# Slc27a5 Long-chain fatty acid transport protein 5, Mus musculus

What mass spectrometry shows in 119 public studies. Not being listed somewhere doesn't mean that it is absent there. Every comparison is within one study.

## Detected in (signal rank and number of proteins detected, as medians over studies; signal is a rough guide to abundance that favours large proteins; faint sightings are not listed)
- hepatocytes — rank 220 of 3900 (5 studies, 92 to 960)
- liver — rank 310 of 4500 (97 studies, middle half 210 to 450)
- primary hepatocytes — rank 1000 of 4900 (2 studies, 420 to 1600)
- liver-recruited macrophages — rank 1100 of 4600 (1 study)
- quadriceps muscle — rank 1900 of 4000 (1 study)
- liver sinusoidal endothelial cells — rank 2800 of 6500 (1 study)
- heart — rank 3000 of 4500 (1 study)
- subcutaneous adipose tissue — rank 4600 of 8700 (1 study)
- visceral adipose tissue — rank 5600 of 8700 (1 study)

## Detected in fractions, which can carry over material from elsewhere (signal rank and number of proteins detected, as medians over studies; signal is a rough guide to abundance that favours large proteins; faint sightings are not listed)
- liver, cytoplasm — rank 220 of 6600 (1 study)
- primary hepatocytes, insoluble fraction — rank 160 of 2200 (1 study)
- liver, nuclear extract — rank 330 of 6500 (1 study)
- liver, membranes — rank 260 of 3500 (1 study)
- liver, mitochondria — rank 210 of 1600 (7 studies, 74 to 320)
- liver, post-nuclear supernatant — rank 380 of 3800 (1 study)
- liver, nucleus — rank 520 of 2800 (1 study)
- liver, pericentric heterochromatin — rank 500 of 2100 (1 study)
- liver, extracellular matrix — rank 590 of 2800 (1 study)

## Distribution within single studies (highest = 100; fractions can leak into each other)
- liver 100, brain 9, kidney 7
- liver 100, brain 9, kidney 8
- liver 100

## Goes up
- liver of C57BL/6J mice | 4 weeks vs 1 week of age | 1.9-fold (n=10)

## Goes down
- mitochondria isolated from liver of adult C3H/HeJ mice | DEN-induced tumor vs saline-treated liver | 1.7-fold (n=8)
- liver of male C57BL/6 mice | CCl4 vs olive oil control | 1.3-fold (n=3)
- liver of LAP-tTA/tetO-MYC mice | MYC-driven hepatocellular carcinoma (MYC on) vs normal liver (MYC off) | 1.9-fold (n=9)
- liver of mice | liver-specific Lonp1 knockout vs wild type | 3.5-fold (n=3)
- liver of male wild-type mice fed a high-fat/sugar/cholesterol diet | siFatp5 vs vehicle, in wild-type mice | 29-fold (n=4)
- liver of male FAAH S268D mice fed a high-fat/sugar/cholesterol diet | siFatp5 vs vehicle, in FAAH S268D mice | 23-fold (n=4)

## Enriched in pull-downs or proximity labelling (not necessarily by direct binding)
- immunoprecipitates from liver nuclear extracts of mice | anti-PER2 immunoprecipitation vs IgG control, wild-type extract | 2.4-fold (n=2)
- immunoprecipitates from liver nuclear extracts of mice | anti-PER2 immunoprecipitation from wild-type vs Per1/2 knockout extract | 2.3-fold (n=2)
- pull-downs with avidin beads from mouse liver lysate | RACK2 pull-down vs beads without RACK2 | 4.1-fold (n=2)

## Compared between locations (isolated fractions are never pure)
- Mus musculus ribosomes | kidney vs liver | quantified only in Liver (n=4)
- Mus musculus nuclear extract | kidney vs liver, ZT4 | quantified only in Liver ZT4 (n=3)
- Mus musculus nuclear extract | kidney vs liver, ZT7 | quantified only in Liver ZT7 (n=3)
- Mus musculus nuclear extract | kidney vs liver, ZT10 | 57-fold lower (n=3)
- Mus musculus | liver vs brain | 12-fold higher (n=2)
- Mus musculus | liver vs brain | 10-fold higher (n=2)
- Mus musculus nuclear extract | lung vs liver, ZT7 | 8.9-fold lower (n=3)

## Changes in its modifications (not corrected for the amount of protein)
- S510 phosphorylation (Q4LDG0): liver of mice | long-acting glucagon analogue vs vehicle, chow diet | 3.6-fold higher (n=4)